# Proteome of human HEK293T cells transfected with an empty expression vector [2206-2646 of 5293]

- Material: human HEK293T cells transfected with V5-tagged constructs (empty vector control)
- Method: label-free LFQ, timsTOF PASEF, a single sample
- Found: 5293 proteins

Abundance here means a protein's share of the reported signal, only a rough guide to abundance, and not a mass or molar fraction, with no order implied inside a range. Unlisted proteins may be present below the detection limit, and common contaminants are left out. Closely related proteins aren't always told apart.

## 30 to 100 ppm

| gene name | name |
| --- | --- |
| AAMP | Angio-associated migratory cell protein |
| AAR2 | Protein AAR2 homolog |
| AATF | Protein AATF |
| ABCB7 | Iron-sulfur clusters transporter ABCB7, mitochondrial |
| ABI1 | Abl interactor 1 |
| ACOX1 | Peroxisomal acyl-coenzyme A oxidase 1 |
| ACTR10 | Actin-related protein 10 |
| ADGRL2 | Adhesion G protein-coupled receptor L2 |
| AFF4 | AF4/FMR2 family member 4 |
| AHCTF1 | Protein ELYS |
| AKAP8 | A-kinase anchor protein 8 |
| ALCAM | CD166 antigen |
| ALDH16A1 | Aldehyde dehydrogenase family 16 member A1 |
| ALDH1L2 | Mitochondrial 10-formyltetrahydrofolate dehydrogenase |
| ALDOC | Fructose-bisphosphate aldolase C |
| ALKBH5 | RNA demethylase ALKBH5 |
| ANAPC1 | Anaphase-promoting complex subunit 1 |
| ANAPC4 | Anaphase-promoting complex subunit 4 |
| ANKRD28 | Serine/threonine-protein phosphatase 6 regulatory ankyrin repeat subunit A |
| ANXA7 | Annexin A7 |
| AP3B1 | AP-3 complex subunit beta-1 |
| APEH | Acylamino-acid-releasing enzyme |
| APOOL | MICOS complex subunit MIC27 |
| ARID1A | AT-rich interactive domain-containing protein 1A |
| ARIH1 | E3 ubiquitin-protein ligase ARIH1 |
| ARL6 | ADP-ribosylation factor-like protein 6 |
| ARMH3 | Armadillo-like helical domain-containing protein 3 |
| ASCC3 | Activating signal cointegrator 1 complex subunit 3 |
| ASH2L | Set1/Ash2 histone methyltransferase complex subunit ASH2 |
| ASPH | Aspartyl/asparaginyl beta-hydroxylase |
| ATAD1 | Outer mitochondrial transmembrane helix translocase |
| ATG3 | Ubiquitin-like-conjugating enzyme ATG3 |
| ATP5MK | ATP synthase F(0) complex subunit k, mitochondrial |
| ATP5PO | ATP synthase peripheral stalk subunit OSCP, mitochondrial |
| ATP6V0D1 | V-type proton ATPase subunit d 1 |
| ATXN2L | Ataxin-2-like protein |
| BABAM1 | BRISC and BRCA1-A complex member 1 |
| BAG5 | BAG family molecular chaperone regulator 5 |
| BAG6 | Large proline-rich protein BAG6 |
| BAZ2A | Bromodomain adjacent to zinc finger domain protein 2A |
| BCKDK | Branched-chain alpha-ketoacid dehydrogenase kinase |
| BLOC1S4 | Biogenesis of lysosome-related organelles complex 1 subunit 4 |
| BLOC1S6 | Biogenesis of lysosome-related organelles complex 1 subunit 6 |
| BPNT2 | Golgi-resident adenosine 3',5'-bisphosphate 3'-phosphatase |
| BRD7 | Bromodomain-containing protein 7 |
| BRD8 | Bromodomain-containing protein 8 |
| BROX | BRO1 domain-containing protein BROX |
| C12orf57 | Protein C10 |
| C8orf82 | UPF0598 protein C8orf82 |
| CARHSP1 | Calcium-regulated heat-stable protein 1 |
| CBFB | Core-binding factor subunit beta |
| CCDC25 | Coiled-coil domain-containing protein 25 |
| CCDC43 | Coiled-coil domain-containing protein 43 |
| CCDC51 | Mitochondrial potassium channel |
| CCDC59 | Thyroid transcription factor 1-associated protein 26 |
| CCDC6 | Coiled-coil domain-containing protein 6 |
| CCDC86 | Coiled-coil domain-containing protein 86 |
| CCNB1 | G2/mitotic-specific cyclin-B1 |
| CD2BP2 | CD2 antigen cytoplasmic tail-binding protein 2 |
| CDC40 | Pre-mRNA-processing factor 17 |
| CDCA5 | Sororin |
| CDK12 | Cyclin-dependent kinase 12 |
| CDK2 | Cyclin-dependent kinase 2 |
| CDK5RAP3 | CDK5 regulatory subunit-associated protein 3 |
| CELF2 | CUGBP Elav-like family member 2 |
| CHAMP1 | Chromosome alignment-maintaining phosphoprotein 1 |
| CHD2 | Chromodomain-helicase-DNA-binding protein 2 |
| CHID1 | Chitinase domain-containing protein 1 |
| CHRAC1 | Chromatin accessibility complex protein 1 |
| CIAO3 | Cytosolic iron-sulfur assembly component 3 |
| CISD2 | CDGSH iron-sulfur domain-containing protein 2 |
| CIZ1 | Cip1-interacting zinc finger protein |
| CKM | Creatine kinase M-type |
| CKS2 | Cyclin-dependent kinases regulatory subunit 2 |
| CLIP1 | CAP-Gly domain-containing linker protein 1 |
| CLN6 | Ceroid-lipofuscinosis neuronal protein 6 |
| CLTA | Clathrin light chain A |
| CMSS1 | Protein CMSS1 |
| CNN3 | Calponin-3 |
| COA6 | Cytochrome c oxidase assembly factor 6 homolog |
| COA7 | Cytochrome c oxidase assembly factor 7 |
| COASY | Bifunctional coenzyme A synthase |
| COG1 | Conserved oligomeric Golgi complex subunit 1 |
| COG5 | Conserved oligomeric Golgi complex subunit 5 |
| COMMD9 | COMM domain-containing protein 9 |
| COQ8B | Atypical kinase COQ8B, mitochondrial |
| COX20 | Cytochrome c oxidase assembly protein COX20, mitochondrial |
| CPD | Carboxypeptidase D |
| CPS1 | Carbamoyl-phosphate synthase [ammonia], mitochondrial |
| CRK | Adapter molecule crk |
| CRTAP | Cartilage-associated protein |
| CSNK1A1/CSNK1A1L | Casein kinase I isoform alpha |
| CSNK1D | Casein kinase I isoform delta |
| CSTF2 | Cleavage stimulation factor subunit 2 |
| CTPS2 | CTP synthase 2 |
| CTSC | Dipeptidyl peptidase 1 |
| CTTNBP2NL | CTTNBP2 N-terminal-like protein |
| CUL2 | Cullin-2 |
| CYP2J2 | Cytochrome P450 2J2 |
| DAG1 | Dystroglycan 1 |
| DAP | Death-associated protein 1 |
| DBNL | Drebrin-like protein |
| DDX41 | Probable ATP-dependent RNA helicase DDX41 |
| DDX56 | Probable ATP-dependent RNA helicase DDX56 |
| DHPS | Deoxyhypusine synthase |
| DHX57 | Putative ATP-dependent RNA helicase DHX57 |
| DIAPH3 | Protein diaphanous homolog 3 |
| DIMT1 | Dimethyladenosine transferase |
| DNAJC13 | DnaJ homolog subfamily C member 13 |
| DNAJC17 | DnaJ homolog subfamily C member 17 |
| DNAJC2 | DnaJ homolog subfamily C member 2 |
| DOCK7 | Dedicator of cytokinesis protein 7 |
| DR1 | Protein Dr1 |
| DSC2 | Desmocollin-2 |
| DTNA | Dystrobrevin alpha |
| DUT | Deoxyuridine 5'-triphosphate nucleotidohydrolase, mitochondrial |
| EED | Polycomb protein EED |
| EHHADH | Peroxisomal bifunctional enzyme |
| EHMT1 | Histone-lysine N-methyltransferase EHMT1 |
| EHMT2 | Histone-lysine N-methyltransferase EHMT2 |
| EIF2D | Eukaryotic translation initiation factor 2D |
| EIF4A2 | Eukaryotic initiation factor 4A-II |
| ELOA | Elongin-A |
| ERBIN | Erbin |
| ERCC2 | General transcription and DNA repair factor IIH helicase subunit XPD |
| ESS2 | Splicing factor ESS-2 homolog |
| ESYT2 | Extended synaptotagmin-2 |
| EXOSC10 | Exosome complex component 10 |
| EXOSC2 | Exosome complex component RRP4 |
| FAF1 | FAS-associated factor 1 |
| FAM118B | Protein FAM118B |
| FANCD2 | Fanconi anemia group D2 protein |
| FLAD1 | FAD synthase |
| FLYWCH2 | FLYWCH family member 2 |
| FXR2 | RNA-binding protein FXR2 |
| GAA | Lysosomal alpha-glucosidase |
| GALNS | N-acetylgalactosamine-6-sulfatase |
| GALNT2 | Polypeptide N-acetylgalactosaminyltransferase 2 |
| GALNT7 | N-acetylgalactosaminyltransferase 7 |
| GATAD2A | Transcriptional repressor p66-alpha |
| GATB | Glutamyl-tRNA(Gln) amidotransferase subunit B, mitochondrial |
| GEMIN6 | Gem-associated protein 6 |
| GFPT1 | Glutamine--fructose-6-phosphate aminotransferase [isomerizing] 1 |
| GGPS1 | Geranylgeranyl pyrophosphate synthase |
| GINS3 | DNA replication complex GINS protein PSF3 |
| GIPC1 | PDZ domain-containing protein GIPC1 |
| GLB1 | Beta-galactosidase |
| GMPR2 | GMP reductase 2 |
| GNA11 | Guanine nucleotide-binding protein subunit alpha-11 |
| GNL1 | Guanine nucleotide-binding protein-like 1 |
| GNL3L | Guanine nucleotide-binding protein-like 3-like protein |
| GOLGB1 | Golgin subfamily B member 1 |
| GOPC | Golgi-associated PDZ and coiled-coil motif-containing protein |
| GOSR2 | Golgi SNAP receptor complex member 2 |
| GPD1L | Glycerol-3-phosphate dehydrogenase 1-like protein |
| GPN1 | GPN-loop GTPase 1 |
| GPT2 | Alanine aminotransferase 2 |
| GRSF1 | G-rich sequence factor 1 |
| GSK3B | Glycogen synthase kinase-3 beta |
| GTPBP10 | GTP-binding protein 10 |
| GYG1 | Glycogenin-1 |
| HELZ | Probable helicase with zinc finger domain |
| HEMK2 | Methyltransferase HEMK2 |
| HRAS/NRAS | GTPase HRas |
| HTT | Huntingtin |
| HYCC1 | Hyccin |
| IBTK | Inhibitor of Bruton tyrosine kinase |
| IGF2R | Cation-independent mannose-6-phosphate receptor |
| ILKAP | Integrin-linked kinase-associated serine/threonine phosphatase 2C |
| IMPACT | Protein IMPACT |
| INPP5K | Inositol polyphosphate 5-phosphatase K |
| INTS13 | Integrator complex subunit 13 |
| IP6K1 | Inositol hexakisphosphate kinase 1 |
| ISOC2 | Isochorismatase domain-containing protein 2 |
| ISYNA1 | Inositol-3-phosphate synthase 1 |
| KDM3B | Lysine-specific demethylase 3B |
| KDM8 | Bifunctional peptidase and arginyl-hydroxylase JMJD5 |
| KIF11 | Kinesin-like protein KIF11 |
| KIF20A | Kinesin-like protein KIF20A |
| KIFBP | KIF-binding protein |
| KIN | DNA/RNA-binding protein KIN17 |
| KMT2B | Histone-lysine N-methyltransferase 2B |
| KNTC1 | Kinetochore-associated protein 1 |
| KTI12 | Protein KTI12 homolog |
| LAMTOR1 | Ragulator complex protein LAMTOR1 |
| LARP4 | La-related protein 4 |
| LARP7 | La-related protein 7 |
| LEO1 | RNA polymerase-associated protein LEO1 |
| LIMS1 | LIM and senescent cell antigen-like-containing domain protein 1 |
| LPCAT2 | Lysophosphatidylcholine acyltransferase 2 |
| LRPAP1 | Alpha-2-macroglobulin receptor-associated protein |
| LSM14A | Protein LSM14 homolog A |
| LSM7 | U6 snRNA-associated Sm-like protein LSm7 |
| LYRM7 | Complex III assembly factor LYRM7 |
| LZTFL1 | Leucine zipper transcription factor-like protein 1 |
| M6PR | Cation-dependent mannose-6-phosphate receptor |
| MAD1L1 | Mitotic spindle assembly checkpoint protein MAD1 |
| MAN1A2 | Mannosyl-oligosaccharide 1,2-alpha-mannosidase IB |
| MAP1B | Microtubule-associated protein 1B |
| MAPK14 | Mitogen-activated protein kinase 14 |
| MAPK3 | Mitogen-activated protein kinase 3 |
| MAPKAPK2 | MAP kinase-activated protein kinase 2 |
| MARS2 | Methionine--tRNA ligase, mitochondrial |
| MCU | Calcium uniporter protein, mitochondrial |
| MEAK7 | MTOR-associated protein MEAK7 |
| MED28 | Mediator of RNA polymerase II transcription subunit 28 |
| MED4 | Mediator of RNA polymerase II transcription subunit 4 |
| MEMO1 | Protein MEMO1 |
| MGME1 | Mitochondrial genome maintenance exonuclease 1 |
| MICOS13 | MICOS complex subunit MIC13 |
| MIER1 | Mesoderm induction early response protein 1 |
| MINPP1 | Multiple inositol polyphosphate phosphatase 1 |
| MMUT | Methylmalonyl-CoA mutase, mitochondrial |
| MPDU1 | Mannose-P-dolichol utilization defect 1 protein |
| MPG | DNA-3-methyladenine glycosylase |
| MPHOSPH6 | M-phase phosphoprotein 6 |
| MPRIP | Myosin phosphatase Rho-interacting protein |
| MRI1 | Methylthioribose-1-phosphate isomerase |
| MRPL17 | Large ribosomal subunit protein bL17m |
| MRPL27 | Large ribosomal subunit protein bL27m |
| MRPL38 | Large ribosomal subunit protein mL38 |
| MRPL51 | Large ribosomal subunit protein mL51 |
| MRPS16 | Small ribosomal subunit protein bS16m |
| MSH3 | DNA mismatch repair protein Msh3 |
| MSTO1 | Protein misato homolog 1 |
| MTMR1 | Phosphatidylinositol-3-phosphate phosphatase MTMR1 |
| MTMR6 | Phosphatidylinositol-3,5-bisphosphate 3-phosphatase MTMR6 |
| NCAM1 | Neural cell adhesion molecule 1 |
| NCKAP1 | Nck-associated protein 1 |
| NDUFS4 | NADH dehydrogenase [ubiquinone] iron-sulfur protein 4, mitochondrial |
| NEFL | Neurofilament light polypeptide |
| NELFA | Negative elongation factor A |
| NHLRC2 | NHL repeat-containing protein 2 |
| NIF3L1 | NIF3-like protein 1 |
| NIN | Ninein |
| NME4 | Nucleoside diphosphate kinase, mitochondrial |
| NMT2 | Glycylpeptide N-tetradecanoyltransferase 2 |
| NOB1 | RNA-binding protein NOB1 |
| NOM1 | Nucleolar MIF4G domain-containing protein 1 |
| NOP10 | H/ACA ribonucleoprotein complex subunit 3 |
| NOSIP | Nitric oxide synthase-interacting protein |
| NOTCH2 | Neurogenic locus notch homolog protein 2 |
| NSMCE2 | E3 SUMO-protein ligase NSE2 |
| NT5DC2 | 5'-nucleotidase domain-containing protein 2 |
| NUBP2 | Cytosolic Fe-S cluster assembly factor NUBP2 |
| NUDT15 | Nucleotide triphosphate diphosphatase NUDT15 |
| NUDT16L1 | Tudor-interacting repair regulator protein |
| NUDT2 | Bis(5'-nucleosyl)-tetraphosphatase [asymmetrical] |
| NUFIP2 | FMR1-interacting protein NUFIP2 |
| NUP88 | Nuclear pore complex protein Nup88 |
| NUSAP1 | Nucleolar and spindle-associated protein 1 |
| ORC3 | Origin recognition complex subunit 3 |
| PALD1 | Paladin |
| PAN3 | PAN2-PAN3 deadenylation complex subunit PAN3 |
| PAPSS2 | Bifunctional 3'-phosphoadenosine 5'-phosphosulfate synthase 2 |
| PATL1 | Protein PAT1 homolog 1 |
| PCF11 | Pre-mRNA cleavage complex 2 protein Pcf11 |
| PDCD2L | Programmed cell death protein 2-like |
| PDCL3 | Phosducin-like protein 3 |
| PDK3 | [Pyruvate dehydrogenase (acetyl-transferring)] kinase isozyme 3, mitochondrial |
| PDXDC1 | Pyridoxal-dependent decarboxylase domain-containing protein 1 |
| PEA15 | Astrocytic phosphoprotein PEA-15 |
| PEX19 | Peroxisomal biogenesis factor 19 |
| PFDN5 | Prefoldin subunit 5 |
| PHAX | Phosphorylated adapter RNA export protein |
| PHF2 | Lysine-specific demethylase PHF2 |
| PHIP | PH-interacting protein |
| PIGA | Phosphatidylinositol N-acetylglucosaminyltransferase subunit A |
| PIH1D1 | PIH1 domain-containing protein 1 |
| PIK3C2A | Phosphatidylinositol 4-phosphate 3-kinase C2 domain-containing subunit alpha |
| PINX1 | PIN2/TERF1-interacting telomerase inhibitor 1 |
| PLK1 | Serine/threonine-protein kinase PLK1 |
| PLOD3 | Multifunctional procollagen lysine hydroxylase and glycosyltransferase LH3 |
| PLPBP | Pyridoxal phosphate homeostasis protein |
| POGZ | Pogo transposable element with ZNF domain |
| POLD1 | DNA polymerase delta catalytic subunit |
| POLR2B | DNA-directed RNA polymerase II subunit RPB2 |
| POLR3C | DNA-directed RNA polymerase III subunit RPC3 |
| POLR3D | DNA-directed RNA polymerase III subunit RPC4 |
| POLR3H | DNA-directed RNA polymerase III subunit RPC8 |
| POLRMT | DNA-directed RNA polymerase, mitochondrial |
| POMK | Protein O-mannose kinase |
| PPID | Peptidyl-prolyl cis-trans isomerase D |
| PPIE | Peptidyl-prolyl cis-trans isomerase E |
| PPIL3 | Peptidyl-prolyl cis-trans isomerase-like 3 |
| PPP1R12A | Protein phosphatase 1 regulatory subunit 12A |
| PPP1R2/PPP1R2B | Protein phosphatase inhibitor 2 |
| PPP2R1B | Serine/threonine-protein phosphatase 2A 65 kDa regulatory subunit A beta isoform |
| PPP2R2A | Serine/threonine-protein phosphatase 2A 55 kDa regulatory subunit B alpha isoform |
| PPP3CA | Protein phosphatase 3 catalytic subunit alpha |
| PPP4R2 | Serine/threonine-protein phosphatase 4 regulatory subunit 2 |
| PPWD1 | Peptidylprolyl isomerase domain and WD repeat-containing protein 1 |
| PRORP | Mitochondrial ribonuclease P catalytic subunit |
| PRPF39 | Pre-mRNA-processing factor 39 |
| PRRC1 | Protein PRRC1 |
| PRRC2A | Protein PRRC2A |
| PRTFDC1 | Phosphoribosyltransferase domain-containing protein 1 |
| PSMB4 | Proteasome subunit beta type-4 |
| PSMB6 | Proteasome subunit beta type-6 |
| PSME4 | Proteasome activator complex subunit 4 |
| PSMG3 | Proteasome assembly chaperone 3 |
| PTMA | Prothymosin alpha |
| PTPMT1 | Phosphatidylglycerophosphatase and protein-tyrosine phosphatase 1 |
| PTPN23 | Tyrosine-protein phosphatase non-receptor type 23 |
| PTPRF | Receptor-type tyrosine-protein phosphatase F |
| PUM1 | Pumilio homolog 1 |
| PYCR3 | Pyrroline-5-carboxylate reductase 3 |
| QKI | KH domain-containing RNA-binding protein QKI |
| QRSL1 | Glutamyl-tRNA(Gln) amidotransferase subunit A, mitochondrial |
| RAB3GAP1 | Rab3 GTPase-activating protein catalytic subunit |
| RABGAP1 | Rab GTPase-activating protein 1 |
| RACGAP1 | Rac GTPase-activating protein 1 |
| RADX | RPA-related protein RADX |
| RANBP3 | Ran-binding protein 3 |
| RANGRF | Ran guanine nucleotide release factor |
| RASA1 | Ras GTPase-activating protein 1 |
| RBFOX2 | RNA binding protein fox-1 homolog 2 |
| RBM26 | RNA-binding protein 26 |
| RCC1L | RCC1-like G exchanging factor-like protein |
| RECQL | ATP-dependent DNA helicase Q1 |
| RHOT2 | Mitochondrial Rho GTPase 2 |
| RNASEH2A | Ribonuclease H2 subunit A |
| RNF20 | E3 ubiquitin-protein ligase BRE1A |
| RPL7L1 | Ribosomal protein uL30-like |
| RPP30 | Ribonuclease P protein subunit p30 |
| RPP38 | Ribonuclease P protein subunit p38 |
| RPP40 | Ribonuclease P protein subunit p40 |
| RRM2 | Ribonucleoside-diphosphate reductase subunit M2 |
| RTF1 | RNA polymerase-associated protein RTF1 homolog |
| RWDD1 | RWD domain-containing protein 1 |
| SAFB2 | Scaffold attachment factor B2 |
| SAP30BP | SAP30-binding protein |
| SARS2 | Serine--tRNA ligase, mitochondrial |
| SART3 | Spliceosome associated factor 3, U4/U6 recycling protein |
| SCAI | Protein SCAI |
| SCAMP1 | Secretory carrier-associated membrane protein 1 |
| SCARB2 | Lysosome membrane protein 2 |
| SCPEP1 | Retinoid-inducible serine carboxypeptidase |
| SCYL1 | N-terminal kinase-like protein |
| SEC24D | Protein transport protein Sec24D |
| SEC62 | Translocation protein SEC62 |
| SELENOF | Selenoprotein F |
| SELENOO | Protein adenylyltransferase SelO, mitochondrial |
| SENP3 | Sentrin-specific protease 3 |
| SEPTIN3 | Neuronal-specific septin-3 |
| SEPTIN6 | Septin-6 |
| SGO1 | Shugoshin 1 |
| SH3GLB1 | Endophilin-B1 |
| SIGMAR1 | Sigma non-opioid intracellular receptor 1 |
| SLMAP | Sarcolemmal membrane-associated protein |
| SMARCD1 | SWI/SNF-related matrix-associated actin-dependent regulator of chromatin subfamily D member 1 |
| SMCHD1 | Structural maintenance of chromosomes flexible hinge domain-containing protein 1 |
| SMPD4 | Sphingomyelin phosphodiesterase 4 |
| SNAP23 | Synaptosomal-associated protein 23 |
| SNX1 | Sorting nexin-1 |
| SNX12 | Sorting nexin-12 |
| SNX27 | Sorting nexin-27 |
| SNX4 | Sorting nexin-4 |
| SNX6 | Sorting nexin-6 |
| SPEN | Msx2-interacting protein |
| SPNS1 | Protein spinster homolog 1 |
| SPRYD4 | SPRY domain-containing protein 4 |
| SPTLC1 | Serine palmitoyltransferase 1 |
| SRSF5 | Serine/arginine-rich splicing factor 5 |
| SS18 | Protein SSXT |
| SSU72 | RNA polymerase II subunit A C-terminal domain phosphatase SSU72 |
| STAMBP | STAM-binding protein |
| STRN3 | Striatin-3 |
| STT3B | Dolichyl-diphosphooligosaccharide--protein glycosyltransferase subunit STT3B |
| STXBP3 | Syntaxin-binding protein 3 |
| SUN2 | SUN domain-containing protein 2 |
| SWAP70 | Switch-associated protein 70 |
| TACC3 | Transforming acidic coiled-coil-containing protein 3 |
| TARBP1 | tRNA (guanosine(18)-2'-O)-methyltransferase TARBP1 |
| TBC1D15 | TBC1 domain family member 15 |
| TFCP2 | Alpha-globin transcription factor CP2 |
| TGFBRAP1 | Transforming growth factor-beta receptor-associated protein 1 |
| THOC1 | THO complex subunit 1 |
| THOP1 | Thimet oligopeptidase |
| TIMM29 | Mitochondrial import inner membrane translocase subunit Tim29 |
| TMED4 | Transmembrane emp24 domain-containing protein 4 |
| TMED5 | Transmembrane emp24 domain-containing protein 5 |
| TMF1 | TATA element modulatory factor |
| TMOD3 | Tropomodulin-3 |
| TMTC3 | Protein O-mannosyl-transferase TMTC3 |
| TMX3 | Protein disulfide-isomerase TMX3 |
| TOMM20 | Mitochondrial import receptor subunit TOM20 homolog |
| TOMM34 | Mitochondrial import receptor subunit TOM34 |
| TOR1AIP1 | Torsin-1A-interacting protein 1 |
| TP53BP1 | TP53-binding protein 1 |
| TPD52 | Tumor protein D52 |
| TPX2 | Targeting protein for Xklp2 |
| TRIM24 | Transcription intermediary factor 1-alpha |
| TRIP10 | Cdc42-interacting protein 4 |
| TRMT6 | tRNA (adenine(58)-N(1))-methyltransferase non-catalytic subunit TRM6 |
| TTC19 | Tetratricopeptide repeat protein 19, mitochondrial |
| TTI1 | TELO2-interacting protein 1 homolog |
| TWF1 | Twinfilin-1 |
| TXLNA | Alpha-taxilin |
| TXLNG | Gamma-taxilin |
| TXNL4A | Thioredoxin-like protein 4A |
| UBE2O | (E3-independent) E2 ubiquitin-conjugating enzyme |
| UBE2Q1 | Ubiquitin-conjugating enzyme E2 Q1 |
| UBE2R2 | Ubiquitin-conjugating enzyme E2 R2 |
| UBE2V1 | Ubiquitin-conjugating enzyme E2 variant 1 |
| UBE3C | Ubiquitin-protein ligase E3C |
| UBE4A | Ubiquitin conjugation factor E4 A |
| UBL4A | Ubiquitin-like protein 4A |
| UBN1 | Ubinuclein-1 |
| UBXN4 | UBX domain-containing protein 4 |
| UHRF1 | E3 ubiquitin-protein ligase UHRF1 |
| UIMC1 | BRCA1-A complex subunit RAP80 |
| UPF3B | Regulator of nonsense transcripts 3B |
| UQCRB | Cytochrome b-c1 complex subunit 7 |
| USP3 | Ubiquitin carboxyl-terminal hydrolase 3 |
| USP36 | Ubiquitin carboxyl-terminal hydrolase 36 |
| USP4 | Ubiquitin carboxyl-terminal hydrolase 4 |
| UTP18 | U3 small nucleolar RNA-associated protein 18 homolog |
| UTP3 | Something about silencing protein 10 |
| VIRMA | Protein virilizer homolog |
| VPS28 | Vacuolar protein sorting-associated protein 28 homolog |
| VPS45 | Vacuolar protein sorting-associated protein 45 |
| WDR36 | WD repeat-containing protein 36 |
| WDR74 | WD repeat-containing protein 74 |
| WIZ | Protein Wiz |
| XAB2 | Pre-mRNA-splicing factor SYF1 |
| YES1 | Tyrosine-protein kinase Yes |
| YKT6 | Synaptobrevin homolog YKT6 |
| YTHDC2 | 3'-5' RNA helicase YTHDC2 |
| YY1/YY2 | Transcriptional repressor protein YY1 |
| ZC3HC1 | Zinc finger C3HC-type protein 1 |
| ZFAND1 | AN1-type zinc finger protein 1 |
| ZFP62 | Zinc finger protein 62 homolog |
| ZFP64 | ZFP64 zinc finger protein |
| ZNF316 | Zinc finger protein 316 |
| ZNF503 | Zinc finger protein 503 |
| ZNF598 | E3 ubiquitin-protein ligase ZNF598 |
| ZNF629 | Zinc finger protein 629 |
| ZNF787 | Zinc finger protein 787 |
| ZNRD2 | Protein ZNRD2 |
| ZYG11B | Protein zyg-11 homolog B |